etfb-1 – Electron transfer flavoprotein subunit beta in Caenorhabditis elegans

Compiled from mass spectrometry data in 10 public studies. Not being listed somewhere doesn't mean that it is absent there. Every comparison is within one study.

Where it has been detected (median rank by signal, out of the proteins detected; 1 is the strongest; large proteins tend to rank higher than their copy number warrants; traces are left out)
whole worm	rank 240 of 1400 (1 study)
whole animal	rank 500 of 4700 (2 studies, 410 to 580)
embryo	rank 360 of 1900 (1 study)
whole body	rank 290 of 1200 (4 studies, 200 to 390)
L4 larva	rank 470 of 1700 (1 study)

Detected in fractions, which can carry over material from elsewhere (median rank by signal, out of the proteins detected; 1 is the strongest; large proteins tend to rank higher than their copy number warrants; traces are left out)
whole animal, polysomes	rank 300 of 2900 (1 study)
whole animal, insoluble fraction	rank 440 of 3900 (1 study)

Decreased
day 6 vs day 0, wild type, in insoluble protein aggregates from Caenorhabditis elegans: 1.8x (n=3)

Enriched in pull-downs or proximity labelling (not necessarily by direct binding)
GCN-1 pull-down vs N2 control, in GFP-Trap pull-downs from Caenorhabditis elegans: 3.7x (n=3)